Plasma proteome in acute MIS-C compared with febrile viral infection in children

This compares plasma from children with acute multisystem inflammatory syndrome in children (MIS-C) with plasma from febrile children who had a proven viral infection. MIS-C is a delayed, immune-mediated inflammatory illness that follows SARS-CoV-2 infection. The MIS-C samples were drawn before or within a day of starting treatment, and some patients had already received intravenous immunoglobulin. The viral controls were selected to have C-reactive protein below 25 mg/L, so they had mild systemic inflammation.

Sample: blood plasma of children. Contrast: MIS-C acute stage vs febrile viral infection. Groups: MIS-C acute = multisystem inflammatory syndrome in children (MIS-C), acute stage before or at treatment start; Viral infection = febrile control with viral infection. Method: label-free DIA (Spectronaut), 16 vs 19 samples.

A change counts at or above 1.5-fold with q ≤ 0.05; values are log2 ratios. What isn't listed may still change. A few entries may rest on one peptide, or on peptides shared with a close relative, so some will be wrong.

Of 338 proteins tested, 25 were higher and 45 lower in “MIS-C acute” than in “Viral infection”.

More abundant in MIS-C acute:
gene,accession,log2_ratio
CRP,P02741,+4.8
SAA2,P0DJI9,+4.1
SAA1,P0DJI8,+3.5
DEFA1/DEFA3,P59665,+1.9
S100A9,P06702,+1.7
LBP,P18428,+1.7
LRG1,P02750,+1.4
SERPINA3,P01011,+1.4
B2M,P61769,+1.4
FCGBP,Q9Y6R7,+1.3
FCGR3A,P08637,+1.3
S100A8,P05109,+1.3
ORM1,P02763,+1.2
HP,P00738,+0.9
ITIH3,Q06033,+0.9
LYVE1,Q9Y5Y7,+0.9
PIGR,P01833,+0.9
FGG,P02679,+0.8
ORM2,P19652,+0.8
FGB,P02675,+0.8
SERPINA1,P01009,+0.8
FGA,P02671,+0.8
LCP1,P13796,+0.8
MAN1A1,P33908,+0.7
CD44,P16070,+0.7

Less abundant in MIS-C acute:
gene_name,accession,log2_ratio
PFN1,P07737,-1.8
PGLYRP2,Q96PD5,-1.6
IGFALS,P35858,-1.5
THBS1,P07996,-1.5
PPBP,P02775,-1.4
ITIH2,P19823,-1.4
GPLD1,P80108,-1.4
FN1,P02751,-1.4
APOA1,P02647,-1.2
RBP4,P02753,-1.2
SELENOP,P49908,-1.2
KLKB1,P03952,-1.2
ITIH1,P19827,-1.2
AHSG,P02765,-1.2
SERPINA4,P29622,-1.2
BCHE,P06276,-1.1
APOM,O95445,-1.1
AFM,P43652,-1.1
PON1,P27169,-1.0
TTR,P02766,-1.0
HGFAC,Q04756,-1.0
ECM1,Q16610,-1.0
SERPINA5,P05154,-1.0
HBB,P68871,-1.0
APOC1,P02654,-0.9
MBL2,P11226,-0.9
HBA1,P69905,-0.9
HBD,P02042,-0.8
GSN,P06396,-0.8
GALE,Q14376,-0.8
PF4,P02776,-0.8
PI16,Q6UXB8,-0.8
SERPIND1,P05546,-0.8
ICOSLG,O75144,-0.7
F13B,P05160,-0.7
LUM,P51884,-0.7
APOA2,P02652,-0.7
TF,P02787,-0.7
F12,P00748,-0.7
F13A1,P00488,-0.7
PROZ,P22891,-0.7
APOL1,O14791,-0.6
IGHM,P01871,-0.6
CD5L,O43866,-0.6
P0DOX6,P0DOX6,-0.6

Acute-phase reactants (C-reactive protein, serum amyloid A, LBP, LRG1, alpha-1-antichymotrypsin) and the neutrophil proteins S100A8/A9 and defensins are raised. The liver-derived negative acute-phase proteins are lower, along with the platelet-released proteins PPBP and thrombospondin-1. Much of this pattern reflects the degree of systemic inflammation and is shared with Kawasaki disease and partly with bacterial infection.